## Plekhb1, Pleckstrin homology domain-containing family B member 1, Mus musculus

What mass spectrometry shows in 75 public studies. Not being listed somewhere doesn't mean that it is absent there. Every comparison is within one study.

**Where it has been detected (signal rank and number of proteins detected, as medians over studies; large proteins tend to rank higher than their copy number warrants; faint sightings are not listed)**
  peripheral nerve — no. 770 of 2900 (1 study)
  sciatic nerve — no. 1100 of 5500 (6 studies, 730 to 1700)
  spinal cord — no. 1200 of 3500 (3 studies, 920 to 1200)
  midbrain — no. 1900 of 5100 (1 study)
  cerebrospinal fluid — no. 1300 of 2200 (3 studies, 880 to 1600)
  dorsal root ganglion — no. 2700 of 7900 (3 studies, 2000 to 3300)
  cerebellum — no. 2400 of 6000 (5 studies, 1800 to 3700)
  retina — no. 2200 of 4500 (8 studies, middle half 1700 to 2900)
  neural retina — no. 2700 of 6200 (2 studies, 2500 to 2800)
  corpus callosum — no. 2400 of 5100 (2 studies, 2100 to 2800)
  thalamus — no. 3200 of 8800 (1 study)
  dentate gyrus — no. 2500 of 4700 (1 study)
  hippocampus — no. 3100 of 6000 (11 studies, middle half 2700 to 3500)
  brain — no. 3200 of 6700 (16 studies, middle half 2600 to 3800)
  hypothalamus — no. 3300 of 6700 (4 studies, 2300 to 3600)
  spinal cord stem cell cultures — no. 4100 of 7700 (1 study)
  forebrain — no. 4400 of 7600 (1 study)
  liver — no. 5200 of 11000 (1 study)
  striatum — no. 4200 of 6700 (4 studies, 2000 to 6100)
  cerebral cortex — no. 4300 of 7100 (4 studies, 3400 to 5600)
  astrocytes — no. 4300 of 6200 (1 study)
  kidney — no. 6100 of 11000 (1 study)

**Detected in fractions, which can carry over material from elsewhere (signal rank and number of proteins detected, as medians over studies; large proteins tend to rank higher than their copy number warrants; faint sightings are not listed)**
  brain and spinal cord, myelin — no. 260 of 4400 (1 study)
  brain, myelin — no. 270 of 1000 (1 study)
  spinal cord, insoluble fraction — no. 960 of 3800 (1 study)

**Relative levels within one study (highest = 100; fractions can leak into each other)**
  cerebellum 100, hippocampus 67, cerebral cortex 42
  sciatic nerve 100, dorsal spinal cord 36, dorsal root ganglion 25

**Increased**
  myelin purified from brains of mice | Fa2h knockout vs wild type, at 13 months of age | 1.3× (n=3)
  brain of C57BL/6J mice | 4 weeks vs 1 week of age | 7× (n=9)
  frontal cortex of wild-type mice | 18 months vs 10 weeks of age | 4.5× (n=4)

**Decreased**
  sciatic nerve of 4-week-old male mice | spared nerve injury vs sham surgery, 14 days after | 1.7× (n=6)

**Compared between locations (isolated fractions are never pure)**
  Mus musculus | liver vs brain | 1.4× higher (n=2)